KDM1A (Lysine-specific histone demethylase), Gallus gallus

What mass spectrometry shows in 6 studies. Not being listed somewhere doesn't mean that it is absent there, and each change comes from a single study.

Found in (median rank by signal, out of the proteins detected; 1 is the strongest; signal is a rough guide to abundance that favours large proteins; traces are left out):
midbrain	no. 1200 of 5800 (1 study)
bursa of Fabricius (Gallus gallus with Reticuloendotheliosis virus)	no. 1500 of 5600 (1 study)
DT40 cells	no. 1700 of 5100 (2 studies, 1300 to 2200)
chondrogenic micromass culture	no. 1900 of 5900 (1 study)
brain	no. 3200 of 6300 (1 study)

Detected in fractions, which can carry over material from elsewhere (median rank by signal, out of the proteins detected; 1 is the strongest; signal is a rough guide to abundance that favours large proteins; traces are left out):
DT40 cells, chromatin	no. 1100 of 4200 (1 study)

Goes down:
chondrogenic micromass cultures from chicken embryonic limb bud chondroprogenitor cells | day 15 vs day 1 of chondrogenic culture | 2.2x (n=3)
chondrogenic micromass cultures from chicken embryonic limb bud chondroprogenitor cells | day 6 vs day 1 of chondrogenic culture | 1.6x (n=3)